# Rhizobium favelukesii Putative transcriptional regulator protein (chvI)

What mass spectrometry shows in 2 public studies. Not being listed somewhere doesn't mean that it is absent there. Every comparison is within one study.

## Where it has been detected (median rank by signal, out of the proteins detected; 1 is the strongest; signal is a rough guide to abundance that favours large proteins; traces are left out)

- cultured cells; #650 of 3300 (1 study)

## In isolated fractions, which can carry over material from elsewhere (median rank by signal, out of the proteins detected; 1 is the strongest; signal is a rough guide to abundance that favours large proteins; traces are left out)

- cultured cells, cytosol; #390 of 1800 (1 study)
- cultured cells, membranes; #520 of 2800 (1 study)